## adsl-1 Adenylosuccinate lyase in Caenorhabditis elegans [Q21774]

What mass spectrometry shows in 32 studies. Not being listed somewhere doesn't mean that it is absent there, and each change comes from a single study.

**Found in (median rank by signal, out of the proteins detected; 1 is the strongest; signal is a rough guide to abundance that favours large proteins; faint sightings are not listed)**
- whole animal  rank 560 of 4700 (4 studies, 380 to 760)
- dauer larva  rank 480 of 3100 (1 study)
- young adult  rank 500 of 3000 (4 studies, 330 to 740)
- larva  rank 570 of 3300 (1 study)
- gravid adult  rank 750 of 3400 (1 study)
- whole organism  rank 870 of 4100 (6 studies, 730 to 1200)
- L4 larva  rank 890 of 3800 (2 studies, 780 to 1000)
- whole body  rank 1100 of 5100 (9 studies, middle half 710 to 1100)
- gonad  rank 810 of 2500 (1 study)
- embryo  rank 710 of 1900 (1 study)
- intestine  rank 850 of 2100 (1 study)
- whole worm  rank 720 of 1400 (1 study)
- adult worm  rank 870 of 2100 (1 study)

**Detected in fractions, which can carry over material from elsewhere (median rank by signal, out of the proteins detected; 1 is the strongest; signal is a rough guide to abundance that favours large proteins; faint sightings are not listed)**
- whole-animal lysate, soluble fraction  rank 710 of 4000 (1 study)
- whole animal, insoluble fraction  rank 730 of 3900 (1 study)

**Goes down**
- adult day 10 vs adult day 1, in single whole adult Caenorhabditis elegans worms: 1.6× (n=10)
- adult day 10 vs adult day 5, in single whole adult Caenorhabditis elegans worms: 1.6× (n=10)
- day 6 vs day 0, wild type, in insoluble protein aggregates from Caenorhabditis elegans: 2.4× (n=3)
- adult day 12 vs adult day 2, both control RNAi, in whole adult Caenorhabditis elegans worms fed E. coli HT115: 1.7× (n=5)